== Danio rerio TBC1 domain family member 23 (tbc1d23) [Q7SXV1] ==

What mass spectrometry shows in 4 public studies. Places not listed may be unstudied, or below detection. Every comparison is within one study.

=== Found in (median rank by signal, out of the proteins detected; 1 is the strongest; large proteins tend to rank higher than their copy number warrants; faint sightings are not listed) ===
  larval trunk: rank 1400 of 6800 (1 study)
  PAC2 cells: rank 3400 of 6400 (1 study)
  embryo: rank 3600 of 5700 (2 studies, 2200 to 5000)